Title: RAD23B, UV excision repair protein RAD23 homolog B, Bos taurus

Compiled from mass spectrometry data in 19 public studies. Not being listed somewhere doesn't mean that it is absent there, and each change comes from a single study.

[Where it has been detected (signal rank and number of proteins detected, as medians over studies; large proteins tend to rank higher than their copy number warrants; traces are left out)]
testis; rank 340 of 4400 (1 study)
MDBK cells (Bos taurus with Caprine alphaherpesvirus 1); rank 480 of 3100 (1 study)
MDBK cells; rank 490 of 3100 (1 study)
blastocyst; rank 550 of 2300 (1 study)
endometrial epithelial cells; rank 480 of 1700 (1 study)
anterior pituitary; rank 740 of 3800 (1 study)
liver; rank 330 of 720 (1 study)
rumen epithelium; rank 680 of 3000 (1 study)
granulosa cells; rank 830 of 4100 (1 study)
oocytes; rank 380 of 840 (1 study)
embryo; rank 550 of 1700 (1 study)
rumen wall; rank 340 of 560 (1 study)
8-12 cell embryo; rank 600 of 1600 (1 study)
skeletal muscle; rank 530 of 940 (1 study)
myoblasts; rank 1400 of 4800 (1 study)
kidney; rank 1600 of 5200 (1 study)
cerebral cortex; rank 790 of 1200 (1 study)
soft palate epithelial cells (Bos taurus with Foot-and-mouth disease virus); rank 1200 of 2400 (1 study)
corpus luteum; rank 970 of 1700 (1 study)
cumulus cells; rank 1200 of 2100 (1 study)
4-6 cell embryo; rank 1000 of 1600 (1 study)

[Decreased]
injury plus cytokines vs untreated [culture medium of knee articular cartilage explants from 1-2-week-old calves]: 4.6-fold (n=3)